== BT_1769 Putative alpha-1,2-mannosidase, Bacteroides thetaiotaomicron ==

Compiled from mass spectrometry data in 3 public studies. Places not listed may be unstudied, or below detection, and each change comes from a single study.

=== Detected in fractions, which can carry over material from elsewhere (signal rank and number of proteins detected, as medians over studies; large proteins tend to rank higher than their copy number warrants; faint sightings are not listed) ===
• cultured cells, membranes; no. 950 of 3200 (1 study)

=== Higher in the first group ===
• Bacteroides thetaiotaomicron VPI-5482 cultures in minimal medium | egg-white protein vs glucose as sole carbon source | 3.8× (n=3)
• Bacteroides thetaiotaomicron VPI-5482 cultures in minimal medium | mucin vs glucose as sole carbon source | 3.6× (n=3)
• whole cells of Bacteroides thetaiotaomicron VPI-5482 | rokA (glucokinase) deletion vs wild type | 1.8× (n=5)
• whole cells of Bacteroides thetaiotaomicron VPI-5482 | rokA deletion in ppGpp0 background vs ppGpp0 alone | 2.2× (n=6)